# LOC100812597 (Peptidylprolyl isomerase), Glycine max

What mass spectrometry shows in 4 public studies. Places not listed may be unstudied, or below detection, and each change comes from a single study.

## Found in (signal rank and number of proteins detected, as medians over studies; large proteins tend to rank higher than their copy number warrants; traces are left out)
• leaf [rank 320 of 1900 (3 studies, 220 to 670)]
• leaf (Glycine max with Tetranychus urticae) [rank 410 of 840 (1 study)]
• root [rank 2900 of 5500 (1 study)]